**gcvT, Aminomethyltransferase, Streptomyces coelicolor**

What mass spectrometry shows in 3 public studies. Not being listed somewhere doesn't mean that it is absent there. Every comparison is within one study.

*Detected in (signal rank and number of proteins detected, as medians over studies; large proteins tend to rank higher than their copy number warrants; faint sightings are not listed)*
cultured cells — no. 140 of 2000 (3 studies, 37 to 1200)

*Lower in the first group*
strain 2H1I vs wild type — Streptomyces coelicolor colonies grown on SFM agar — 2.1-fold (n=3)
strain 8H1B vs wild type — Streptomyces coelicolor colonies grown on SFM agar — 1.7-fold (n=3)
strain 9H1A vs wild type — Streptomyces coelicolor colonies grown on SFM agar — 1.9-fold (n=3)
strain 9H1B vs wild type — Streptomyces coelicolor colonies grown on SFM agar — 1.6-fold (n=3)